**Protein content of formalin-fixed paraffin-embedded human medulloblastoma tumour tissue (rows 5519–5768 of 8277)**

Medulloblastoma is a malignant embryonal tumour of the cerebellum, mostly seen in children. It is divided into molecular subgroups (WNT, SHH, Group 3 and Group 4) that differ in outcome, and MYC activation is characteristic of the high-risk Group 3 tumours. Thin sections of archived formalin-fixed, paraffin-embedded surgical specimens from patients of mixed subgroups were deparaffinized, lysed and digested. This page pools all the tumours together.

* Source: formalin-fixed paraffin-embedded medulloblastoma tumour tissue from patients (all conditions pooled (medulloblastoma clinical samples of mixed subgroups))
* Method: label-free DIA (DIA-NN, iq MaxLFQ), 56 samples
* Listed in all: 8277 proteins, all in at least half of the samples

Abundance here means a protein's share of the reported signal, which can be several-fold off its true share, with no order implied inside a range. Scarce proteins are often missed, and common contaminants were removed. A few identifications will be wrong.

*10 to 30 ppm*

| Gene | Protein id | Name |
| --- | --- | --- |
| AAGAB | Q6PD74 | Alpha- and gamma-adaptin-binding protein p34 |
| AAMP | Q13685 | Angio-associated migratory cell protein |
| ABCD4 | O14678 | Lysosomal cobalamin transporter ABCD4 |
| ABT1 | Q9ULW3 | Activator of basal transcription 1 |
| ACD | Q96AP0 | Adrenocortical dysplasia protein homolog |
| ACHE | P22303 | Acetylcholinesterase |
| ACTR5 | Q9H9F9 | Actin-related protein 5 |
| ACVR1 | Q04771 | Activin receptor type-1 |
| AFG1L | Q8WV93 | AFG1-like ATPase |
| AFTPH | Q6ULP2 | Aftiphilin |
| AGFG2 | O95081 | Arf-GAP domain and FG repeat-containing protein 2 |
| ANAPC16 | Q96DE5 | Anaphase-promoting complex subunit 16 |
| ANK3 | Q12955 | Ankyrin-3 |
| ARHGAP18 | Q8N392 | Rho GTPase-activating protein 18 |
| ARHGAP33 | O14559 | Rho GTPase-activating protein 33 |
| ASPN | Q9BXN1 | Asporin |
| BAG1 | Q99933 | BAG family molecular chaperone regulator 1 |
| BAZ1A | Q9NRL2 | Bromodomain adjacent to zinc finger domain protein 1A |
| BCOR | Q6W2J9 | BCL-6 corepressor |
| BHLHE22 | Q8NFJ8 | Class E basic helix-loop-helix protein 22 |
| BLOC1S5 | Q8TDH9 | Biogenesis of lysosome-related organelles complex 1 subunit 5 |
| BTN3A3 | O00478 | Butyrophilin subfamily 3 member A3 |
| C2 | P06681 | Complement C2 |
| C5orf24 | Q7Z6I8 | UPF0461 protein C5orf24 |
| C8orf33 | Q9H7E9 | UPF0488 protein C8orf33 |
| C9orf72 | Q96LT7 | Guanine nucleotide exchange factor C9orf72 |
| CASP2 | P42575 | Caspase-2 |
| CCDC117 | Q8IWD4 | Coiled-coil domain-containing protein 117 |
| CCDC134 | Q9H6E4 | Coiled-coil domain-containing protein 134 |
| CCDC86 | Q9H6F5 | Coiled-coil domain-containing protein 86 |
| CCP110 | O43303 | Centriolar coiled-coil protein of 110 kDa |
| CDC42BPA | Q5VT25 | Serine/threonine-protein kinase MRCK alpha |
| CDHR1 | Q96JP9 | Cadherin-related family member 1 |
| CEP192 | Q8TEP8 | Centrosomal protein of 192 kDa |
| CHEK2 | O96017 | Serine/threonine-protein kinase Chk2 |
| CHPF2 | Q9P2E5 | Chondroitin sulfate glucuronyltransferase |
| CLIP3 | Q96DZ5 | CAP-Gly domain-containing linker protein 3 |
| CLK3 | P49761 | Dual specificity protein kinase CLK3 |
| CLN5 | O75503 | Bis(monoacylglycero)phosphate synthase CLN5 |
| CNN2 | Q99439 | Calponin-2 |
| COA6 | Q5JTJ3 | Cytochrome c oxidase assembly factor 6 homolog |
| CPN2 | P22792 | Carboxypeptidase N subunit 2 |
| CPT1C | Q8TCG5 | Palmitoyl thioesterase CPT1C |
| CREG1 | O75629 | Protein CREG1 |
| CTSA | P10619 | Lysosomal protective protein |
| CUSTOS | Q96C57 | Protein CUSTOS |
| DAAM1 | Q9Y4D1 | Disheveled-associated activator of morphogenesis 1 |
| DESI1 | Q6ICB0 | Desumoylating isopeptidase 1 |
| DHFR | P00374 | Dihydrofolate reductase |
| DHRS4 | Q9BTZ2 | Dehydrogenase/reductase SDR family member 4 |
| DHRS7B | Q6IAN0 | Dehydrogenase/reductase SDR family member 7B |
| DICER1 | Q9UPY3 | Endoribonuclease Dicer |
| DMWD | Q09019 | Dystrophia myotonica WD repeat-containing protein |
| DPH1 | Q9BZG8 | 2-(3-amino-3-carboxypropyl)histidine synthase subunit 1 |
| DPH2 | Q9BQC3 | 2-(3-amino-3-carboxypropyl)histidine synthase subunit 2 |
| DPP8 | Q6V1X1 | Dipeptidyl peptidase 8 |
| DTNBP1 | Q96EV8 | Dysbindin |
| DUS2 | Q9NX74 | tRNA-dihydrouridine(20) synthase [NAD(P)+]-like |
| EFR3A | Q14156 | Protein EFR3 homolog A |
| EIF1AD | Q8N9N8 | Probable RNA-binding protein EIF1AD |
| EIF1AX | P47813 | Eukaryotic translation initiation factor 1A, X-chromosomal |
| ELF2 | Q15723 | ETS-related transcription factor Elf-2 |
| ERCC3 | P19447 | General transcription and DNA repair factor IIH helicase/translocase subunit XPB |
| ETV6 | P41212 | Transcription factor ETV6 |
| FAM162A | Q96A26 | Protein FAM162A |
| FAM171A1 | Q5VUB5 | Protein FAM171A1 |
| FAM234A | Q9H0X4 | Protein FAM234A |
| FBXL19 | Q6PCT2 | F-box/LRR-repeat protein 19 |
| FCER1G | P30273 | High affinity immunoglobulin epsilon receptor subunit gamma |
| FCHO2 | Q0JRZ9 | F-BAR domain only protein 2 |
| FGF1 | P05230 | Fibroblast growth factor 1 |
| FRMD4A | Q9P2Q2 | FERM domain-containing protein 4A |
| FSTL1 | Q12841 | Follistatin-related protein 1 |
| GLTP | Q9NZD2 | Glycolipid transfer protein |
| GNPAT | O15228 | Dihydroxyacetone phosphate acyltransferase |
| GOLGA4 | Q13439 | Golgin subfamily A member 4 |
| GOLGA7 | Q7Z5G4 | Golgin subfamily A member 7 |
| GON7 | Q9BXV9 | EKC/KEOPS complex subunit GON7 |
| GPRIN3 | Q6ZVF9 | G protein-regulated inducer of neurite outgrowth 3 |
| HCCS | P53701 | Holocytochrome c-type synthase |
| HCFC2 | Q9Y5Z7 | Host cell factor 2 |
| HDAC7 | Q8WUI4 | Histone deacetylase 7 |
| HIRA | P54198 | Protein HIRA |
| HK3 | P52790 | Hexokinase-3 |
| ICAM1 | P05362 | Intercellular adhesion molecule 1 |
| ICMT | O60725 | Protein-S-isoprenylcysteine O-methyltransferase |
| IGFBP3 | P17936 | Insulin-like growth factor-binding protein 3 |
| IGHV3-15 | A0A0B4J1V0 | Immunoglobulin heavy variable 3-15 |
| IGHV4-28 | A0A0C4DH34 | Immunoglobulin heavy variable 4-28 |
| IGLV3-21 | P80748 | Immunoglobulin lambda variable 3-21 |
| INTS15 | Q96N11 | Integrator complex subunit 15 |
| ITPR1 | Q14643 | Inositol 1,4,5-trisphosphate-gated calcium channel ITPR1 |
| ITPRIP | Q8IWB1 | Inositol 1,4,5-trisphosphate receptor-interacting protein |
| KANSL3 | Q9P2N6 | KAT8 regulatory NSL complex subunit 3 |
| KAT2B | Q92831 | Histone acetyltransferase KAT2B |
| KAT8 | Q9H7Z6 | Histone acetyltransferase KAT8 |
| KDM4A | O75164 | Lysine-specific demethylase 4A |
| KDM5C | P41229 | Lysine-specific demethylase 5C |
| KIAA0319L | Q8IZA0 | Dyslexia-associated protein KIAA0319-like protein |
| KIAA1549 | Q9HCM3 | UPF0606 protein KIAA1549 |
| KIFC1 | Q9BW19 | Kinesin-like protein KIFC1 |
| KMT2B | Q9UMN6 | Histone-lysine N-methyltransferase 2B |
| KMT5C | Q86Y97 | Histone-lysine N-methyltransferase KMT5C |
| KNTC1 | P50748 | Kinetochore-associated protein 1 |
| KRIT1 | O00522 | Krev interaction trapped protein 1 |
| KTI12 | Q96EK9 | Protein KTI12 homolog |
| L3MBTL2 | Q969R5 | Lethal(3)malignant brain tumor-like protein 2 |
| LENG1 | Q96BZ8 | Leukocyte receptor cluster member 1 |
| LGALS9 | O00182 | Galectin-9 |
| LINGO1 | Q96FE5 | Leucine-rich repeat and immunoglobulin-like domain-containing nogo receptor-interacting protein 1 |
| LIPE | Q05469 | Hormone-sensitive lipase |
| LRRC14 | Q15048 | Leucine-rich repeat-containing protein 14 |
| LUZP1 | Q86V48 | Leucine zipper protein 1 |
| LYAR | Q9NX58 | Cell growth-regulating nucleolar protein |
| LYN | P07948 | Tyrosine-protein kinase Lyn |
| LYST | Q99698 | Lysosomal-trafficking regulator |
| MAD2L2 | Q9UI95 | Mitotic spindle assembly checkpoint protein MAD2B |
| MAGI3 | Q5TCQ9 | Membrane-associated guanylate kinase, WW and PDZ domain-containing protein 3 |
| MBIP | Q9NS73 | MAP3K12-binding inhibitory protein 1 |
| MBLAC1 | A4D2B0 | Metallo-beta-lactamase domain-containing protein 1 |
| MCRS1 | Q96EZ8 | Microspherule protein 1 |
| MED13 | Q9UHV7 | Mediator of RNA polymerase II transcription subunit 13 |
| MED27 | Q6P2C8 | Mediator of RNA polymerase II transcription subunit 27 |
| METTL17 | Q9H7H0 | Ribosome assembly protein METTL17, mitochondrial |
| METTL5 | Q9NRN9 | rRNA N(6)-adenosine-methyltransferase METTL5 |
| MEX3B | Q6ZN04 | RNA-binding protein MEX3B |
| MFAP2 | P55001 | Microfibrillar-associated protein 2 |
| MGA | Q8IWI9 | MAX gene-associated protein |
| MGAT2 | Q10469 | Alpha-1,6-mannosyl-glycoprotein 2-beta-N-acetylglucosaminyltransferase |
| MIB2 | Q96AX9 | E3 ubiquitin-protein ligase MIB2 |
| MICALL1 | Q8N3F8 | MICAL-like protein 1 |
| MINK1 | Q8N4C8 | Misshapen-like kinase 1 |
| MPC2 | O95563 | Mitochondrial pyruvate carrier 2 |
| MRPL27 | Q9P0M9 | Large ribosomal subunit protein bL27m |
| MRPL35 | Q9NZE8 | Large ribosomal subunit protein bL35m |
| MRPL40 | Q9NQ50 | Large ribosomal subunit protein mL40 |
| MTA3 | Q9BTC8 | Metastasis-associated protein MTA3 |
| MTARC1 | Q5VT66 | Mitochondrial amidoxime-reducing component 1 |
| MTMR14 | Q8NCE2 | Phosphatidylinositol-3,5-bisphosphate 3-phosphatase MTMR14 |
| MTNAP1 | Q9BSJ5 | Mitochondrial nucleoid-associated protein 1 |
| N4BP1 | O75113 | NEDD4-binding protein 1 |
| NCS1 | P62166 | Neuronal calcium sensor 1 |
| NDUFA1 | O15239 | NADH dehydrogenase [ubiquinone] 1 alpha subcomplex subunit 1 |
| NFATC2IP | Q8NCF5 | NFATC2-interacting protein |
| NHLRC3 | Q5JS37 | NHL repeat-containing protein 3 |
| NIBAN1 | Q9BZQ8 | Protein Niban 1 |
| NKIRAS1 | Q9NYS0 | NF-kappa-B inhibitor-interacting Ras-like protein 1 |
| NOSTRIN | Q8IVI9 | Nostrin |
| NRP2 | O60462 | Neuropilin-2 |
| NUDT18 | Q6ZVK8 | 8-oxo-dGDP phosphatase NUDT18 |
| ORC4 | O43929 | Origin recognition complex subunit 4 |
| OSBP2 | Q969R2 | Oxysterol-binding protein 2 |
| PAGR1 | Q9BTK6 | PAXIP1-associated glutamate-rich protein 1 |
| PARVB | Q9HBI1 | Beta-parvin |
| PATZ1 | Q9HBE1 | POZ-, AT hook-, and zinc finger-containing protein 1 |
| PBK | Q96KB5 | Lymphokine-activated killer T-cell-originated protein kinase |
| PCMTD2 | Q9NV79 | Protein-L-isoaspartate O-methyltransferase domain-containing protein 2 |
| PEX16 | Q9Y5Y5 | Peroxisomal membrane protein PEX16 |
| PHF21A | Q96BD5 | PHD finger protein 21A |
| PIK3C2A | O00443 | Phosphatidylinositol 4-phosphate 3-kinase C2 domain-containing subunit alpha |
| PLOD2 | O00469 | Procollagen-lysine,2-oxoglutarate 5-dioxygenase 2 |
| PLP1 | P60201 | Myelin proteolipid protein |
| PLXDC1 | Q8IUK5 | Plexin domain-containing protein 1 |
| PM20D2 | Q8IYS1 | Xaa-Arg dipeptidase |
| POLR1G | O15446 | DNA-directed RNA polymerase I subunit RPA34 |
| PPP1R9A | Q9ULJ8 | Neurabin-1 |
| PPP6R1 | Q9UPN7 | Serine/threonine-protein phosphatase 6 regulatory subunit 1 |
| PROCR | Q9UNN8 | Endothelial protein C receptor |
| PRRT2 | Q7Z6L0 | Proline-rich transmembrane protein 2 |
| PTMA | P06454 | Prothymosin alpha |
| PTPRO | Q16827 | Receptor-type tyrosine-protein phosphatase O |
| PUS3 | Q9BZE2 | tRNA pseudouridine(38/39) synthase |
| Q6ZSR9 | Q6ZSR9 | Uncharacterized protein FLJ45252 |
| RC3H1 | Q5TC82 | Roquin-1 |
| REEP6 | Q96HR9 | Receptor expression-enhancing protein 6 |
| RGMB | Q6NW40 | Repulsive guidance molecule B |
| RNASEH2B | Q5TBB1 | Ribonuclease H2 subunit B |
| RNF113A | O15541 | E3 ubiquitin-protein ligase RNF113A |
| ROBO3 | Q96MS0 | Roundabout homolog 3 |
| RPF2 | Q9H7B2 | Ribosome production factor 2 homolog |
| RPP25 | Q9BUL9 | Ribonuclease P protein subunit p25 |
| RRAGA | Q7L523 | Ras-related GTP-binding protein A |
| RREB1 | Q92766 | Ras-responsive element-binding protein 1 |
| RSPRY1 | Q96DX4 | RING finger and SPRY domain-containing protein 1 |
| SCD5 | Q86SK9 | Stearoyl-CoA desaturase 5 |
| SCPEP1 | Q9HB40 | Retinoid-inducible serine carboxypeptidase |
| SELENON | Q9NZV5 | Selenoprotein N |
| SELENOP | P49908 | Selenoprotein P |
| SEMA4C | Q9C0C4 | Semaphorin-4C |
| SETX | Q7Z333 | Probable helicase senataxin |
| SHPRH | Q149N8 | E3 ubiquitin-protein ligase SHPRH |
| SIPA1L2 | Q9P2F8 | Signal-induced proliferation-associated 1-like protein 2 |
| SIRT5 | Q9NXA8 | NAD-dependent protein deacylase sirtuin-5, mitochondrial |
| SIRT6 | Q8N6T7 | NAD-dependent protein deacylase sirtuin-6 |
| SLC12A4 | Q9UP95 | Solute carrier family 12 member 4 |
| SLC12A5 | Q9H2X9 | Solute carrier family 12 member 5 |
| SLX9 | Q9NSI2 | Ribosome biogenesis protein SLX9 homolog |
| SMG6 | Q86US8 | Telomerase-binding protein EST1A |
| SNAP23 | O00161 | Synaptosomal-associated protein 23 |
| SRPK1 | Q96SB4 | SRSF protein kinase 1 |
| SSR3 | Q9UNL2 | Translocon-associated protein subunit gamma |
| STXBP4 | Q6ZWJ1 | Syntaxin-binding protein 4 |
| SYT11 | Q9BT88 | Synaptotagmin-11 |
| SYVN1 | Q86TM6 | E3 ubiquitin-protein ligase synoviolin |
| SZT2 | Q5T011 | KICSTOR complex protein SZT2 |
| TADA1 | Q96BN2 | Transcriptional adapter 1 |
| TAF4 | O00268 | Transcription initiation factor TFIID subunit 4 |
| TAF9 | Q16594 | Transcription initiation factor TFIID subunit 9 |
| TANGO2 | Q6ICL3 | Transport and Golgi organization protein 2 homolog |
| TAOK2 | Q9UL54 | Serine/threonine-protein kinase TAO2 |
| TARBP2 | Q15633 | RISC-loading complex subunit TARBP2 |
| TATDN1 | Q6P1N9 | Deoxyribonuclease TATDN1 |
| TBC1D9 | Q6ZT07 | TBC1 domain family member 9 |
| TCP11L1 | Q9NUJ3 | T-complex protein 11-like protein 1 |
| TCTN3 | Q6NUS6 | Tectonic-3 |
| TFB1M | Q8WVM0 | Dimethyladenosine transferase 1, mitochondrial |
| TM7SF2 | O76062 | Delta(14)-sterol reductase TM7SF2 |
| TMEM131 | Q92545 | Transmembrane protein 131 |
| TMEM214 | Q6NUQ4 | Transmembrane protein 214 |
| TOR1AIP2 | Q8NFQ8 | Torsin-1A-interacting protein 2 |
| TRAF2 | Q12933 | TNF receptor-associated factor 2 |
| TRAF3 | Q13114 | TNF receptor-associated factor 3 |
| TRAPPC2/TRAPPC2B | P0DI81 | Trafficking protein particle complex subunit 2 |
| TRIP4 | Q15650 | Activating signal cointegrator 1 |
| TRMT1L | Q7Z2T5 | tRNA (guanine(27)-N(2))-dimethyltransferase |
| TTC8 | Q8TAM2 | Tetratricopeptide repeat protein 8 |
| TTYH3 | Q9C0H2 | Protein tweety homolog 3 |
| TXNDC16 | Q9P2K2 | Thioredoxin domain-containing protein 16 |
| UBE2H | P62256 | Ubiquitin-conjugating enzyme E2 H |
| UBE2T | Q9NPD8 | Ubiquitin-conjugating enzyme E2 T |
| UCK2 | Q9BZX2 | Uridine-cytidine kinase 2 |
| UNC13A | Q9UPW8 | Protein unc-13 homolog A |
| URM1 | Q9BTM9 | Ubiquitin-related modifier 1 |
| USP3 | Q9Y6I4 | Ubiquitin carboxyl-terminal hydrolase 3 |
| VHL | P40337 | von Hippel-Lindau disease tumor suppressor |
| VPS13D | Q5THJ4 | Intermembrane lipid transfer protein VPS13D |
| WASHC3 | Q9Y3C0 | WASH complex subunit 3 |
| WDR41 | Q9HAD4 | WD repeat-containing protein 41 |
| WDR73 | Q6P4I2 | Integrator complex assembly factor WDR73 |
| WDR74 | Q6RFH5 | WD repeat-containing protein 74 |
| WDTC1 | Q8N5D0 | WD and tetratricopeptide repeats protein 1 |
| WWOX | Q9NZC7 | WW domain-containing oxidoreductase |
| XPO6 | Q96QU8 | Exportin-6 |
| ZBTB4 | Q9P1Z0 | Zinc finger and BTB domain-containing protein 4 |
| ZHX1 | Q9UKY1 | Zinc fingers and homeoboxes protein 1 |
| ZMAT2 | Q96NC0 | Zinc finger matrin-type protein 2 |
| ZNF358 | Q9NW07 | Zinc finger protein 358 |
| ZNF589 | Q86UQ0 | Zinc finger protein 589 |
| ZNF593 | O00488 | Zinc finger protein 593 |
| ZYG11B | Q9C0D3 | Protein zyg-11 homolog B |